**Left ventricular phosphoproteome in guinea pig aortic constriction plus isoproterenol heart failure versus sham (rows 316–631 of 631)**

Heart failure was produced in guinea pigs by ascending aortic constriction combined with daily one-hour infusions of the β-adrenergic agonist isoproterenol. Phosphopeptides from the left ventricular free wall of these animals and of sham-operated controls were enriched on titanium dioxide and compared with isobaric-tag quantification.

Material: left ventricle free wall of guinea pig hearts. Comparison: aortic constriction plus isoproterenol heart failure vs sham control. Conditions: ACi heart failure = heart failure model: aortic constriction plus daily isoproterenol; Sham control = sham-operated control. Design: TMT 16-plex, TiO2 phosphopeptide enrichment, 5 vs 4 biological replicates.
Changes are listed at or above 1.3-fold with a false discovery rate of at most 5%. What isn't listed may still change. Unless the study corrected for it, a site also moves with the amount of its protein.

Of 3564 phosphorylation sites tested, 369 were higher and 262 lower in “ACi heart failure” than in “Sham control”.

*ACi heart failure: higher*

| symbol | residue | accession | description | fold change |
| --- | --- | --- | --- | --- |
| Bcl2l13 | S416 | XP_003461809.2 | bcl-2-like protein 13 isoform X1 | 1.6x |
| Pln | S16 | XP_012998838.1 | cardiac phospholamban | 1.6x |
| Dst | S5297 | XP_023417506.1 | dystonin isoform X1 | 1.6x |
| Ddx51 | S81 | XP_013004534.1 | ATP-dependent RNA helicase DDX51 | 1.6x |
| Nes | S488 | XP_003475442.1 | nestin | 1.6x |
| Myom1 | S930 | XP_013002154.1 | myomesin-1 | 1.6x |
| Stard13 | S385 | XP_003477468.1 | stAR-related lipid transfer protein 13 isoform X1 | 1.6x |
| Rcsd1 | S340 | XP_003468726.2 | capZ-interacting protein | 1.6x |
| Slc38a10 | S886 | XP_013002613.1 | putative sodium-coupled neutral amino acid transporter 10 isoform X1 | 1.6x |
| Tpi1 | T58 | XP_003463291.1 | triosephosphate isomerase | 1.6x |
| Klf2 | S168 | XP_005001207.1 | Krueppel-like factor 2 | 1.6x |
| Fxr2 | S452 | XP_003466298.1 | fragile X mental retardation syndrome-related protein 2 | 1.6x |
| Svil | S1110 | XP_023420446.1 | supervillin isoform X10 | 1.6x |
| Psmd11 | S14 | XP_023420771.1 | 26S proteasome non-ATPase regulatory subunit 11 | 1.6x |
| Camk2d | S330 | XP_013006079.1 | calcium/calmodulin-dependent protein kinase type II subunit delta isoform X10 | 1.6x |
| Zzef1 | S1537 | XP_013007495.1 | zinc finger ZZ-type and EF-hand domain-containing protein 1 | 1.6x |
| Frmd4a | S710 | XP_003468699.2 | FERM domain-containing protein 4A isoform X1 | 1.6x |
| Abcc4 | S640 | XP_003477662.1 | multidrug resistance-associated protein 4 | 1.6x |
| Atl1 | S10 | XP_003471972.2 | atlastin-1 | 1.6x |
| Cttn | S418 | XP_003468377.1 | src substrate cortactin isoform X1 | 1.6x |
| Hspb1 | S78 | XP_003470158.1 | heat shock protein beta-1 | 1.6x |
| Phf8 | S818 | XP_003462390.2 | histone lysine demethylase PHF8 isoform X1 | 1.6x |
| Dync1h1 | S4368 | XP_003463142.1 | cytoplasmic dynein 1 heavy chain 1 | 1.6x |
| Myom2 | T1471 | XP_003479758.1 | myomesin-2 | 1.6x |
| Ppp1r12b | S29 | XP_023422903.1 | protein phosphatase 1 regulatory subunit 12B isoform X1 | 1.6x |
| Ttn | S25398 | XP_023416909.1 | titin | 1.6x |
| Ppip5k2 | S1198 | XP_003463590.3 | inositol hexakisphosphate and diphosphoinositol-pentakisphosphate kinase 2 | 1.6x |
| Dysf | S167 | XP_013007036.1 | dysferlin isoform X2 | 1.6x |
| Vcl | S722 | XP_013012098.1 | vinculin isoform X1 | 1.6x |
| Mdh1 | S241 | XP_003467539.1 | malate dehydrogenase, cytoplasmic | 1.6x |
| Eml4 | S138 | XP_013011345.1 | echinoderm microtubule-associated protein-like 4 isoform X1 | 1.5x |
| Perm1 | S360 | XP_003461605.1 | PGC-1 and ERR-induced regulator in muscle protein 1 | 1.5x |
| Myh6 | S1271 | XP_003474534.1 | myosin-6 | 1.5x |
| Afdn | S147 | XP_013004305.1 | afadin isoform X1 | 1.5x |
| Apex1 | S9 | XP_005005722.1 | DNA-(apurinic or apyrimidinic site) lyase | 1.5x |
| Ermp1 | S54 | XP_003472227.1 | endoplasmic reticulum metallopeptidase 1 | 1.5x |
| Zbtb21 | S433 | XP_005001060.1 | zinc finger and BTB domain-containing protein 21 isoform X1 | 1.5x |
| Myo18a | S1956 | XP_013007567.1 | unconventional myosin-XVIIIa isoform X4 | 1.5x |
| Hspb3 | S54 | XP_003470233.1 | heat shock protein beta-3 | 1.5x |
| LOC111753302 | S202 | XP_023418376.1 | xin actin-binding repeat-containing protein 1-like | 1.5x |
| Hspb1 | S77 | XP_003470158.1 | heat shock protein beta-1 | 1.5x |
| LOC111753302 | T944 | XP_023418376.1 | xin actin-binding repeat-containing protein 1-like | 1.5x |
| Gga3 | S267 | XP_003461033.1 | ADP-ribosylation factor-binding protein GGA3 isoform X1 | 1.5x |
| Bckdha | S348 | XP_003462030.1 | 2-oxoisovalerate dehydrogenase subunit alpha, mitochondrial | 1.5x |
| Scarf2 | S694 | XP_003478416.2 | scavenger receptor class F member 2 | 1.5x |
| Camk2d | T331 | XP_013006079.1 | calcium/calmodulin-dependent protein kinase type II subunit delta isoform X10 | 1.5x |
| Myom2 | S1326 | XP_003479758.1 | myomesin-2 | 1.5x |
| Washc5 | Y405 | XP_023419819.1 | WASH complex subunit 5 | 1.5x |
| Sra1 | S239 | XP_023416276.1 | steroid receptor RNA activator 1 | 1.5x |
| Nipbl | S2588 | XP_005003854.1 | nipped-B-like protein | 1.5x |
| Pbrm1 | S1489 | XP_012999302.1 | protein polybromo-1 isoform X1 | 1.5x |
| Scrib | S1406 | XP_013001183.1 | protein scribble homolog isoform X4 | 1.5x |
| Mief1 | T61 | XP_003470555.1 | mitochondrial dynamics protein MID51 isoform X1 | 1.5x |
| Cdkn1b | S178 | XP_003470462.1 | cyclin-dependent kinase inhibitor 1B | 1.5x |
| Plcl1 | S513 | XP_005000771.2 | inactive phospholipase C-like protein 1 | 1.5x |
| Mast2 | S955 | XP_023417575.1 | microtubule-associated serine/threonine-protein kinase 2 isoform X1 | 1.5x |
| Prrc2a | S1222 | XP_013012203.1 | protein PRRC2A | 1.5x |
| Usp24 | S1217 | XP_023418325.1 | ubiquitin carboxyl-terminal hydrolase 24 | 1.5x |
| Actn2 | T237 | XP_005005298.1 | alpha-actinin-2 | 1.5x |
| Gab2 | S593 | XP_003468637.2 | GRB2-associated-binding protein 2 | 1.5x |
| Map1b | S1400 | XP_003461655.1 | microtubule-associated protein 1B | 1.5x |
| FAM120A | T506 | XP_003468127.1 | constitutive coactivator of PPAR-gamma-like protein 1 isoform X1 | 1.5x |
| Scrib | T1574 | XP_013001183.1 | protein scribble homolog isoform X4 | 1.5x |
| Svil | S1021 | XP_023420446.1 | supervillin isoform X10 | 1.5x |
| Myh6 | S1512 | XP_003474534.1 | myosin-6 | 1.5x |
| Sorbs2 | S957 | XP_013007101.1 | sorbin and SH3 domain-containing protein 2 | 1.5x |
| Cend1 | S88 | XP_004999573.1 | cell cycle exit and neuronal differentiation protein 1 | 1.5x |
| Eprs | T980 | XP_023422630.1 | bifunctional glutamate/proline--tRNA ligase isoform X1 | 1.5x |
| Ttn | T22279 | XP_023416909.1 | titin | 1.5x |
| Babam1 | S52 | XP_013001970.1 | BRISC and BRCA1-A complex member 1 isoform X1 | 1.5x |
| Piezo1 | S1685 | XP_013001438.1 | piezo-type mechanosensitive ion channel component 1 isoform X1 | 1.5x |
| Myo18b | S62 | XP_012997646.1 | unconventional myosin-XVIIIb isoform X1 | 1.5x |
| Osbp | S230 | XP_023418382.1 | oxysterol-binding protein 1 | 1.5x |
| Ptprg | S1175 | XP_003480180.1 | receptor-type tyrosine-protein phosphatase gamma isoform X3 | 1.5x |
| Xrn2 | S501 | XP_003476505.1 | 5'-3' exoribonuclease 2 isoform X1 | 1.5x |
| Myo18a | S1960 | XP_013007567.1 | unconventional myosin-XVIIIa isoform X4 | 1.5x |
| Map7d1 | S393 | XP_013009420.1 | MAP7 domain-containing protein 1 isoform X1 | 1.5x |
| Rcsd1 | T331 | XP_003468726.2 | capZ-interacting protein | 1.5x |
| Pdlim5 | S393 | XP_023421788.1 | PDZ and LIM domain protein 5 isoform X1 | 1.5x |
| Sin3a | S861 | XP_003463626.1 | paired amphipathic helix protein Sin3a | 1.5x |
| Mypn | S636 | XP_003473675.1 | myopalladin | 1.5x |
| Pacsin2 | S389 | XP_023421136.1 | protein kinase C and casein kinase substrate in neurons protein 2 isoform X1 | 1.5x |
| Cacnb2 | T526 | XP_012999992.1 | voltage-dependent L-type calcium channel subunit beta-2 isoform X1 | 1.5x |
| Dnaja4 | S381 | XP_003463641.1 | dnaJ homolog subfamily A member 4 | 1.4x |
| Sipa1l1 | S1584 | XP_013010661.1 | signal-induced proliferation-associated 1-like protein 1 isoform X1 | 1.4x |
| Mapk8ip3 | S374 | XP_012997063.1 | C-Jun-amino-terminal kinase-interacting protein 3 isoform X1 | 1.4x |
| Ttn | S7535 | XP_023416909.1 | titin | 1.4x |
| Golga4 | T2124 | XP_013011839.1 | golgin subfamily A member 4 isoform X3 | 1.4x |
| Bicc1 | S553 | XP_023422424.1 | protein bicaudal C homolog 1 | 1.4x |
| CD55 | S384 | Q60401 | Complement decay-accelerating factor | 1.4x |
| Tjp2 | S178 | XP_013010520.2 | tight junction protein ZO-2 isoform X2 | 1.4x |
| Snx29 | S789 | XP_023416457.1 | sorting nexin-29 | 1.4x |
| Itga3 | S1039 | XP_005002448.1 | integrin alpha-3 isoform X2 | 1.4x |
| Trpm7 | S1441 | XP_023421714.1 | transient receptor potential cation channel subfamily M member 7 | 1.4x |
| Mybpc3 | S47 | XP_003465195.2 | myosin-binding protein C, cardiac-type | 1.4x |
| Ttn | S33585 | XP_023416909.1 | titin | 1.4x |
| Adam17 | S794 | XP_023418723.1 | disintegrin and metalloproteinase domain-containing protein 17 | 1.4x |
| Vim | S71 | NP_001166511.1 | vimentin | 1.4x |
| Usp5 | T624 | XP_005000708.1 | ubiquitin carboxyl-terminal hydrolase 5 isoform X1 | 1.4x |
| Ppp1r12a | S299 | XP_003475988.1 | protein phosphatase 1 regulatory subunit 12A isoform X1 | 1.4x |
| Arhgef6 | S637 | XP_013002402.2 | rho guanine nucleotide exchange factor 6 | 1.4x |
| Dusp27 | S614 | XP_023420399.1 | inactive dual specificity phosphatase 27 | 1.4x |
| Ate1 | S150 | XP_003479348.1 | arginyl-tRNA--protein transferase 1 isoform X1 | 1.4x |
| Myo1c | S737 | XP_005003610.1 | unconventional myosin-Ic isoform X1 | 1.4x |
| Ttn | S33966 | XP_023416909.1 | titin | 1.4x |
| Kcnh2 | S320 | NP_001166444.1 | potassium voltage-gated channel subfamily H member 2 | 1.4x |
| Tmem11 | S13 | XP_005002010.1 | transmembrane protein 11, mitochondrial isoform X2 | 1.4x |
| Pkp2 | S151 | XP_003466810.1 | plakophilin-2 | 1.4x |
| Ufd1 | S209 | XP_003478425.1 | ubiquitin recognition factor in ER-associated degradation protein 1 | 1.4x |
| Ptpn12 | S213 | XP_005008774.1 | tyrosine-protein phosphatase non-receptor type 12 | 1.4x |
| Dysf | S225 | XP_013007036.1 | dysferlin isoform X2 | 1.4x |
| Synpo2 | S1053 | XP_003476844.1 | synaptopodin-2 | 1.4x |
| Arhgef17 | S257 | XP_013000722.1 | rho guanine nucleotide exchange factor 17, partial | 1.4x |
| Synpo2 | S1062 | XP_003476844.1 | synaptopodin-2 | 1.4x |
| Ncor1 | S1469 | XP_023419289.1 | nuclear receptor corepressor 1 | 1.4x |
| Sdad1 | S586 | XP_003477647.1 | protein SDA1 homolog | 1.4x |
| Mcm2 | S134 | XP_003461542.2 | DNA replication licensing factor MCM2 | 1.4x |
| Mtx3 | S311 | XP_003464439.1 | metaxin-3 isoform X1 | 1.4x |
| Pde2a | S6 | XP_005000795.1 | cGMP-dependent 3',5'-cyclic phosphodiesterase isoform X4 | 1.4x |
| Gtf3c1 | S538 | XP_012997044.1 | general transcription factor 3C polypeptide 1 | 1.4x |
| Kank2 | S385 | XP_013005551.1 | KN motif and ankyrin repeat domain-containing protein 2 isoform X1 | 1.4x |
| Myot | S154 | XP_003473319.3 | myotilin | 1.4x |
| Cdk16 | S160 | XP_012999759.1 | cyclin-dependent kinase 16 isoform X1 | 1.4x |
| Synpo2 | S783 | XP_003476844.1 | synaptopodin-2 | 1.4x |
| Klc1 | S521 | XP_013000411.1 | kinesin light chain 1 isoform X2 | 1.4x |
| Myo18a | S2066 | XP_013007570.1 | unconventional myosin-XVIIIa isoform X9 | 1.4x |
| Rasal2 | S986 | XP_013013411.1 | ras GTPase-activating protein nGAP isoform X1 | 1.4x |
| Jph1 | S541 | XP_012999224.1 | junctophilin-1 | 1.4x |
| Arhgef17 | S98 | XP_013000722.1 | rho guanine nucleotide exchange factor 17, partial | 1.4x |
| Add1 | T672 | XP_004999948.1 | alpha-adducin isoform X1 | 1.4x |
| Ggct | S173 | XP_003468004.1 | gamma-glutamylcyclotransferase isoform X1 | 1.4x |
| Dag1 | S810 | XP_005006708.1 | dystroglycan | 1.4x |
| Oxsr1 | S204 | XP_005008274.1 | oxidation resistance protein 1 isoform X1 | 1.4x |
| Palld | S885 | XP_013007132.1 | palladin | 1.4x |
| Thap4 | S538 | XP_003474603.1 | THAP domain-containing protein 4 isoform X1 | 1.4x |
| Ctr9 | S968 | XP_003465746.1 | RNA polymerase-associated protein CTR9 homolog | 1.4x |
| Obscn | S4291 | XP_023416271.1 | obscurin | 1.4x |
| Synpo2 | S1051 | XP_003476844.1 | synaptopodin-2 | 1.4x |
| Ryr2 | S2608 | XP_023422283.1 | ryanodine receptor 2 | 1.4x |
| Gmip | S460 | XP_013003003.1 | GEM-interacting protein isoform X1 | 1.4x |
| LOC100728524 | S105 | XP_023420920.1 | nuclear envelope pore membrane protein POM 121C | 1.4x |
| Ahsa2p | S236 | XP_023419874.1 | activator of 90 kDa heat shock protein ATPase homolog 2 isoform X1 | 1.4x |
| Mettl26 | S149 | XP_003478466.1 | methyltransferase-like 26 | 1.4x |
| Ttn | S316 | XP_023416909.1 | titin | 1.4x |
| Ryr2 | S2277 | XP_023422283.1 | ryanodine receptor 2 | 1.4x |
| Reps1 | S708 | XP_003465702.1 | ralBP1-associated Eps domain-containing protein 1 | 1.4x |
| Cdk9 | S464 | XP_003470801.2 | cyclin-dependent kinase 9 | 1.4x |
| Scarf1 | S753 | XP_003469588.2 | scavenger receptor class F member 1 isoform X1 | 1.4x |
| Mxra7 | S93 | XP_003464918.1 | matrix-remodeling-associated protein 7 | 1.4x |
| Sorbs1 | S510 | XP_023417271.1 | sorbin and SH3 domain-containing protein 1 | 1.4x |
| Utp3 | S36 | XP_003467602.1 | something about silencing protein 10 | 1.4x |
| Napepld | S31 | XP_005003693.1 | N-acyl-phosphatidylethanolamine-hydrolyzing phospholipase D | 1.4x |
| Nmt2 | S162 | XP_023416958.1 | glycylpeptide N-tetradecanoyltransferase 2 | 1.4x |
| Ablim1 | T403 | XP_013013679.1 | actin-binding LIM protein 1 isoform X1 | 1.4x |
| Map1a | T1860 | XP_005006300.1 | microtubule-associated protein 1A | 1.4x |
| Med12 | S635 | XP_013009135.1 | mediator of RNA polymerase II transcription subunit 12 isoform X1 | 1.4x |
| Ttn | T15093 | XP_023416909.1 | titin | 1.4x |
| Rbm15b | S564 | XP_003476753.1 | putative RNA-binding protein 15B | 1.4x |
| Scamp3 | S78 | XP_003475427.1 | secretory carrier-associated membrane protein 3 | 1.4x |
| Cobl | S216 | XP_023417994.1 | protein cordon-bleu | 1.4x |
| Whamm | S577 | XP_023423272.1 | WASP homolog-associated protein with actin, membranes and microtubules | 1.4x |
| Ufl1 | S784 | XP_023419851.1 | E3 UFM1-protein ligase 1 | 1.3x |
| Map2 | S1863 | XP_023422632.1 | microtubule-associated protein 2 isoform X1 | 1.3x |
| Bcl10 | S138 | XP_003479109.1 | B-cell lymphoma/leukemia 10 | 1.3x |
| Chchd3 | S50 | XP_013005958.1 | MICOS complex subunit MIC19 | 1.3x |
| Ttn | S33812 | XP_023416909.1 | titin | 1.3x |
| Phldb2 | S100 | XP_023420635.1 | pleckstrin homology-like domain family B member 2 isoform X1 | 1.3x |
| Polr1d | S440 | XP_023416190.1 | uncharacterized protein Polr1d | 1.3x |
| Vcl | S601 | XP_013012098.1 | vinculin isoform X1 | 1.3x |
| Parm1 | S342 | XP_023417270.1 | prostate androgen-regulated mucin-like protein 1 | 1.3x |
| Svil | S937 | XP_023420446.1 | supervillin isoform X10 | 1.3x |
| Eif4b | S511 | XP_013014613.1 | eukaryotic translation initiation factor 4B isoform X2 | 1.3x |
| Mrc2 | S1652 | XP_005002025.2 | C-type mannose receptor 2 isoform X1 | 1.3x |
| Tnni1 | T276 | XP_013013506.1 | troponin I, slow skeletal muscle isoform X1 | 1.3x |
| Ttn | T33970 | XP_023416909.1 | titin | 1.3x |
| Plekha6 | S589 | XP_023422877.1 | pleckstrin homology domain-containing family A member 6 isoform X1 | 1.3x |
| Golga2 | S55 | XP_005004038.2 | golgin subfamily A member 2 isoform X1 | 1.3x |
| Gtf2f1 | S394 | XP_003461160.2 | general transcription factor IIF subunit 1 | 1.3x |
| Myo18a | S2245 | XP_013007567.1 | unconventional myosin-XVIIIa isoform X4 | 1.3x |
| Plxdc2 | S504 | XP_003463933.1 | plexin domain-containing protein 2 | 1.3x |
| Prpf38b | S526 | XP_003479237.1 | pre-mRNA-splicing factor 38B | 1.3x |
| Dhx16 | S162 | XP_003461049.1 | putative pre-mRNA-splicing factor ATP-dependent RNA helicase DHX16 | 1.3x |
| Atp1a1 | S40 | NP_001166519.1 | sodium/potassium-transporting ATPase subunit alpha-1 | 1.3x |
| Map1a | S1444 | XP_005006300.1 | microtubule-associated protein 1A | 1.3x |
| Flnc | S2258 | XP_013013800.1 | filamin-C isoform X1 | 1.3x |
| Prkd1 | S161 | XP_023418633.1 | serine/threonine-protein kinase D1 | 1.3x |
| Ttn | S2511 | XP_023416909.1 | titin | 1.3x |
| Wnk1 | S180 | XP_023422327.1 | serine/threonine-protein kinase WNK1, partial | 1.3x |
| Actn2 | S574 | XP_005005298.1 | alpha-actinin-2 | 1.3x |
| Svil | S793 | XP_023420446.1 | supervillin isoform X10 | 1.3x |
| Ktn1 | S77 | XP_013010697.1 | kinectin | 1.3x |
| Cdk7 | S164 | XP_003460996.1 | cyclin-dependent kinase 7 | 1.3x |
| Atxn2l | S80 | XP_023416599.1 | ataxin-2-like protein isoform X1 | 1.3x |
| Map1a | T909 | XP_005006300.1 | microtubule-associated protein 1A | 1.3x |
| Prob1 | S107 | XP_005008510.1 | proline-rich basic protein 1 | 1.3x |
| Ckm | S372 | XP_003464625.1 | creatine kinase M-type | 1.3x |
| Slc20a2 | S256 | XP_023418542.1 | sodium-dependent phosphate transporter 2 | 1.3x |
| Snx17 | S409 | XP_003472985.1 | sorting nexin-17 | 1.3x |
| Immt | T577 | XP_003468939.2 | MICOS complex subunit MIC60 | 1.3x |
| Rcsd1 | S267 | XP_003468726.2 | capZ-interacting protein | 1.3x |
| Ttn | S22796 | XP_023416909.1 | titin | 1.3x |
| Rasal2 | S1012 | XP_013013411.1 | ras GTPase-activating protein nGAP isoform X1 | 1.3x |
| Sorbs1 | S489 | XP_023417271.1 | sorbin and SH3 domain-containing protein 1 | 1.3x |
| Myom3 | T370 | XP_003471176.1 | myomesin-3 | 1.3x |
| Itsn1 | S315 | XP_023416585.1 | intersectin-1 | 1.3x |
| Eif4b | S452 | XP_013014613.1 | eukaryotic translation initiation factor 4B isoform X2 | 1.3x |
| Tns1 | S785 | XP_023415935.1 | tensin-1 | 1.3x |
| Larp1 | S392 | XP_013011516.1 | la-related protein 1 | 1.3x |
| Plcl1 | S41 | XP_005000771.2 | inactive phospholipase C-like protein 1 | 1.3x |
| Iscu | S29 | XP_003477876.1 | iron-sulfur cluster assembly enzyme ISCU, mitochondrial | 1.3x |
| Epb41l3 | T1169 | XP_013002144.2 | band 4.1-like protein 3 isoform X3 | 1.3x |

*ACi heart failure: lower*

| gene | residue | protein id | name | fold change |
| --- | --- | --- | --- | --- |
| Speg | S2316 | XP_013001614.1 | striated muscle preferentially expressed protein kinase | 1.5x |
| Map1a | T2390 | XP_005006300.1 | microtubule-associated protein 1A | 1.5x |
| Ubr4 | S2756 | XP_013009299.1 | E3 ubiquitin-protein ligase UBR4 isoform X1 | 1.5x |
| Map1b | S1422 | XP_003461655.1 | microtubule-associated protein 1B | 1.5x |
| Ablim1 | T419 | XP_013013679.1 | actin-binding LIM protein 1 isoform X1 | 1.5x |
| Camk2g | S491 | XP_023422473.1 | calcium/calmodulin-dependent protein kinase type II subunit gamma | 1.5x |
| Cend1 | T54 | XP_004999573.1 | cell cycle exit and neuronal differentiation protein 1 | 1.5x |
| Palld | S105 | XP_013007132.1 | palladin | 1.4x |
| Top2b | S1589 | XP_023417556.1 | DNA topoisomerase 2-beta | 1.4x |
| Gpi | S237 | XP_003467245.1 | glucose-6-phosphate isomerase isoform X1 | 1.4x |
| Gprc5b | S399 | XP_012997082.2 | G-protein coupled receptor family C group 5 member B isoform X1 | 1.4x |
| Fryl | T1960 | XP_023421623.1 | protein furry homolog-like | 1.4x |
| Mapre2 | T201 | XP_003474133.1 | microtubule-associated protein RP/EB family member 2 isoform X1 | 1.4x |
| Cdc123 | S60 | XP_003468683.1 | cell division cycle protein 123 homolog isoform X1 | 1.4x |
| Ttn | S16099 | XP_023416909.1 | titin | 1.4x |
| Tns3 | S870 | XP_005001971.2 | tensin-3 isoform X1 | 1.4x |
| Trip12 | S1016 | XP_023422794.1 | E3 ubiquitin-protein ligase TRIP12 | 1.4x |
| Esyt2 | S545 | XP_023420833.1 | extended synaptotagmin-2 | 1.4x |
| Arhgap24 | S370 | XP_003469445.1 | rho GTPase-activating protein 24 isoform X1 | 1.4x |
| Myo18b | S2234 | XP_012997646.1 | unconventional myosin-XVIIIb isoform X1 | 1.4x |
| Nes | T1136 | XP_003475442.1 | nestin | 1.4x |
| Stub1 | S19 | XP_003478472.1 | E3 ubiquitin-protein ligase CHIP isoform X1 | 1.4x |
| Adcy9 | S613 | XP_012997425.1 | adenylate cyclase type 9 isoform X1 | 1.4x |
| MYH7 | T1739 | XP_003474533.1 | myosin-7 | 1.4x |
| Ablim1 | S482 | XP_013013679.1 | actin-binding LIM protein 1 isoform X1 | 1.4x |
| Ranbp10 | S365 | XP_003472196.2 | ran-binding protein 10 | 1.4x |
| Ckm | S40 | XP_003464625.1 | creatine kinase M-type | 1.4x |
| Myom1 | S117 | XP_013002154.1 | myomesin-1 | 1.4x |
| Pdlim2 | S87 | XP_003479705.2 | PDZ and LIM domain protein 2 | 1.4x |
| Mlip | T70 | XP_023419432.1 | muscular LMNA-interacting protein, partial | 1.4x |
| Mapk1 | T292 | XP_003478109.1 | mitogen-activated protein kinase 1 | 1.4x |
| Epn2 | S195 | XP_003465273.1 | epsin-2 isoform X2 | 1.4x |
| Mtus1 | S951 | XP_013007085.1 | microtubule-associated tumor suppressor 1 isoform X1 | 1.4x |
| Map1a | S356 | XP_005006300.1 | microtubule-associated protein 1A | 1.4x |
| Nes | S1420 | XP_003475442.1 | nestin | 1.4x |
| Sorbs2 | S266 | XP_013007101.1 | sorbin and SH3 domain-containing protein 2 | 1.4x |
| Ctnna1 | S296 | XP_003477455.1 | catenin alpha-1 | 1.4x |
| Eif4g1 | S1088 | XP_013015548.1 | eukaryotic translation initiation factor 4 gamma 1 | 1.4x |
| Ppp1r13l | S74 | XP_023418584.1 | relA-associated inhibitor | 1.4x |
| LOC101788077 | S787 | XP_013009775.1 | E3 SUMO-protein ligase RanBP2 | 1.4x |
| Sptbn1 | T2134 | XP_003461973.1 | spectrin beta chain, non-erythrocytic 1 isoform X1 | 1.4x |
| Eml1 | S174 | XP_005000553.2 | echinoderm microtubule-associated protein-like 1 isoform X1 | 1.4x |
| Taldo1 | S237 | XP_003461358.1 | transaldolase | 1.4x |
| Add3 | S683 | XP_003475244.1 | gamma-adducin isoform X1 | 1.4x |
| Eno1 | S419 | XP_005004262.1 | alpha-enolase isoform X1 | 1.4x |
| Dock1 | S1879 | XP_012998872.1 | dedicator of cytokinesis protein 1 isoform X1 | 1.4x |
| Foxo3 | S252 | XP_023419223.1 | forkhead box protein O3 | 1.4x |
| Numa1 | S1822 | XP_005000803.2 | nuclear mitotic apparatus protein 1 isoform X1 | 1.4x |
| Grk5 | T485 | XP_003479681.2 | G protein-coupled receptor kinase 5 | 1.4x |
| Mapre2 | S199 | XP_003474133.1 | microtubule-associated protein RP/EB family member 2 isoform X1 | 1.4x |
| Tbc1d4 | S596 | XP_012996822.2 | TBC1 domain family member 4 | 1.4x |
| Zc3h6 | S1150 | XP_023418779.1 | zinc finger CCCH domain-containing protein 6, partial | 1.4x |
| Upf1 | S1098 | XP_013002977.1 | regulator of nonsense transcripts 1 | 1.4x |
| Pcbp2 | S189 | XP_023423509.1 | poly(rC)-binding protein 2 isoform X1 | 1.4x |
| Des | S363 | XP_003464043.1 | desmin | 1.4x |
| Ncam1 | S1052 | XP_023421994.1 | neural cell adhesion molecule 1 isoform X1 | 1.4x |
| Sh3bp5l | S339 | XP_012999062.1 | SH3 domain-binding protein 5-like isoform X1 | 1.4x |
| Lmo7 | S968 | XP_012996830.1 | LIM domain only protein 7 isoform X2 | 1.4x |
| Micall1 | S623 | XP_003470529.1 | MICAL-like protein 1 isoform X1 | 1.4x |
| Map1a | S765 | XP_005006300.1 | microtubule-associated protein 1A | 1.4x |
| Map1b | S1298 | XP_003461655.1 | microtubule-associated protein 1B | 1.4x |
| Tln1 | S1631 | XP_013008761.1 | talin-1 isoform X3 | 1.4x |
| Palld | S35 | XP_013007132.1 | palladin | 1.4x |
| Smn1 | S28 | XP_003461660.1 | survival motor neuron protein isoform X1 | 1.4x |
| Speg | T2246 | XP_013001614.1 | striated muscle preferentially expressed protein kinase | 1.4x |
| Nes | S452 | XP_003475442.1 | nestin | 1.4x |
| Ppfibp1 | S1001 | XP_013004798.1 | liprin-beta-1 isoform X2 | 1.4x |
| Nes | S1396 | XP_003475442.1 | nestin | 1.4x |
| Map1a | S1125 | XP_005006300.1 | microtubule-associated protein 1A | 1.4x |
| Edc4 | S727 | XP_013010381.1 | enhancer of mRNA-decapping protein 4 | 1.4x |
| Ttn | S24548 | XP_023416909.1 | titin | 1.4x |
| Ddx3x | S90 | XP_005008692.3 | ATP-dependent RNA helicase DDX3X | 1.4x |
| Capg | S338 | XP_013006977.1 | macrophage-capping protein | 1.4x |
| LOC106027842 | S89 | XP_013008464.1 | myosin-9-like | 1.4x |
| Bcl9l | S116 | XP_005005007.1 | B-cell CLL/lymphoma 9-like protein isoform X1 | 1.4x |
| Abcc4 | T645 | XP_003477662.1 | multidrug resistance-associated protein 4 | 1.3x |
| Dusp27 | S449 | XP_023420399.1 | inactive dual specificity phosphatase 27 | 1.3x |
| Ubap2l | S496 | XP_023423188.1 | ubiquitin-associated protein 2-like isoform X10 | 1.3x |
| Epn2 | S173 | XP_003465273.1 | epsin-2 isoform X2 | 1.3x |
| Denr | S73 | XP_003462961.1 | density-regulated protein isoform X2 | 1.3x |
| Ttn | S25434 | XP_023416909.1 | titin | 1.3x |
| Mlip | S67 | XP_023419432.1 | muscular LMNA-interacting protein, partial | 1.3x |
| Igbp1 | S233 | XP_003471062.1 | immunoglobulin-binding protein 1 isoform X1 | 1.3x |
| Dmtn | S304 | XP_023417236.1 | dematin isoform X1 | 1.3x |
| Speg | S2474 | XP_013001614.1 | striated muscle preferentially expressed protein kinase | 1.3x |
| Pacsin3 | S276 | XP_013002926.1 | protein kinase C and casein kinase substrate in neurons protein 3 | 1.3x |
| Akap12 | S1601 | XP_003468528.1 | A-kinase anchor protein 12 isoform X2 | 1.3x |
| Cpeb4 | S99 | XP_013011637.1 | cytoplasmic polyadenylation element-binding protein 4 isoform X1 | 1.3x |
| Fxr1 | S641 | XP_013005603.1 | fragile X mental retardation syndrome-related protein 1 isoform X1 | 1.3x |
| Csrp3 | T111 | XP_003462650.1 | cysteine and glycine-rich protein 3 | 1.3x |
| Sorbs3 | S383 | XP_012998975.1 | vinexin isoform X1 | 1.3x |
| Pebp1 | S78 | XP_003478299.1 | phosphatidylethanolamine-binding protein 1 | 1.3x |
| MYH7 | S748 | XP_003474533.1 | myosin-7 | 1.3x |
| Speg | S2852 | XP_013001614.1 | striated muscle preferentially expressed protein kinase | 1.3x |
| Cx43 | T326 | NP_001166219.1 | gap junction alpha-1 protein | 1.3x |
| Map1a | S2995 | XP_005006300.1 | microtubule-associated protein 1A | 1.3x |
| Vdac2 | T113 | XP_003473858.1 | voltage-dependent anion-selective channel protein 2 | 1.3x |
| Ndrg1 | S333 | XP_003467416.2 | protein NDRG1 | 1.3x |
| Tns3 | S866 | XP_005001971.2 | tensin-3 isoform X1 | 1.3x |
| Clasp1 | S594 | XP_023416856.1 | CLIP-associating protein 1 | 1.3x |
| Speg | T2873 | XP_013001614.1 | striated muscle preferentially expressed protein kinase | 1.3x |
| Ablim2 | S196 | XP_013012888.1 | actin-binding LIM protein 2 isoform X5 | 1.3x |
| Flna | S2180 | XP_005000102.1 | filamin-A isoform X1 | 1.3x |
| Mical3 | S856 | XP_023422217.1 | F-actin-monooxygenase MICAL3 isoform X1 | 1.3x |
| Nop56 | S548 | XP_003476468.2 | nucleolar protein 56 | 1.3x |